N-Acetylcarnosine

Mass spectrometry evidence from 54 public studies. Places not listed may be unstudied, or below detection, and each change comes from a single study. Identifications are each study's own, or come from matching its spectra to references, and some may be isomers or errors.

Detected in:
• blood plasma (Homo sapiens)	17 studies
• urine (Homo sapiens)	9 studies
• blood serum (Homo sapiens)	4 studies
• blood serum (Mus musculus)	4 studies
• gastrocnemius muscle (Mus musculus)	3 studies
• skeletal muscle (Bos taurus)	2 studies
• feces (Homo sapiens)	2 studies
• cecal contents (Mus musculus)	2 studies
• blood plasma (Mus musculus)	2 studies
• blood serum (Canis lupus familiaris)	1 study
• meconium (Homo sapiens)	1 study
• vaginal fluid (Homo sapiens)	1 study
• blood serum (Homo sapiens with Plasmodium falciparum)	1 study
• thyroid (Homo sapiens)	1 study
• esophagus (Homo sapiens)	1 study
• cerebrospinal fluid (Homo sapiens)	1 study
• clear cell renal cell carcinoma (Homo sapiens)	1 study
• kidney (Homo sapiens)	1 study
• cecal contents (Mus musculus with Clostridioides difficile)	1 study
• hippocampus (Mus musculus)	1 study
• hypothalamus (Mus musculus)	1 study
• medulla (Mus musculus)	1 study
• midbrain (Mus musculus)	1 study
• olfactory bulb (Mus musculus)	1 study
• pons (Mus musculus)	1 study
• thalamus (Mus musculus)	1 study
• basal ganglia (Mus musculus)	1 study
• cecal contents (Mus musculus with Eggerthella lenta)	1 study
• large intestine contents (Mus musculus)	1 study
• large intestine contents (Mus musculus with Eggerthella lenta)	1 study
• small intestine contents (Mus musculus)	1 study
• small intestine contents (Mus musculus with Eggerthella lenta)	1 study
• cerebral cortex (Mus musculus)	1 study
• feces (Mus musculus)	1 study
• right ventricle (Rattus norvegicus)	1 study
• blood plasma (Rattus norvegicus)	1 study
• small intestine lumen (microbial community with Homo sapiens)	1 study
• stool (microbial community with Homo sapiens)	1 study
• feces (microbial community with Homo sapiens)	1 study

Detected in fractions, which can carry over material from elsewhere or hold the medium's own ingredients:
• cultured cells, culture medium (Eggerthella lenta)	1 study
• cultured cells, culture medium (Veillonella parvula)	1 study

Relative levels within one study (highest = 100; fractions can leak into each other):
• Mus musculus: olfactory bulb 100, medulla 42, pons 36, basal ganglia 31, down to hippocampus 14

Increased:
• ozone vs air exposure, both on normal drinking water, in serum of adult male C57BL/6J mice: 1.6x (n=8)
• 59 weeks vs 16 weeks old, in cerebral cortex of male and female C57BL/6NCrl mice: 1.8x (n=16)
• SC144 vs vehicle, both in monocrotaline rats, in right ventricular free wall of adult male rats: 1.6x (n=10)

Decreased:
• db/db diabetic vs db/m control, both at daytime (ZT5), in EDTA blood plasma of 10-month-old male db/db mice vs EDTA blood plasma of 10-month-old male db/m mice: 4x (n=4)
• db/db diabetic vs db/m control, both at night (ZT17), in EDTA blood plasma of 10-month-old male db/db mice vs EDTA blood plasma of 10-month-old male db/m mice: 4.5x (n=3)
• 30 h after C. difficile challenge vs before challenge, in cecal content of cefoperazone-treated adult C57BL/6 mice: 4.7x (n=7)
• age 2 months vs birth, in feces of infants and young children: 8.3x (n=40)
• age 6 months vs birth, in feces of infants and young children: 4.8x (n=40)
• age 24 months vs birth, in feces of infants and young children: 6.9x (n=40)
• Altered Schaedler Flora colonization vs germ-free, in feces of adult C57BL/6 mice: 5.1x (n=7)
• specific-pathogen-free microbiota vs germ-free, in feces of adult C57BL/6 mice: 2.4x (n=6)
• FoxO1,3,4 muscle knockout vs FoxO1,3,4flox/flox, both not immobilized, in gastrocnemius muscle of 4-month-old male muscle-specific FoxO1,3,4 triple-knockout mice vs gastrocnemius muscle of 4-month-old male FoxO1,3,4flox/flox mice: 1.9x (n=4)

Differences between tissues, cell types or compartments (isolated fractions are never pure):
• cerebellum vs cerebral cortex, both 16 weeks old, in Mus musculus: 2.1x higher (n=16)
• olfactory bulb vs cerebral cortex, in brain regions of 92-week-old wild-type C57BL/6N mice: 4.6x higher (n=15)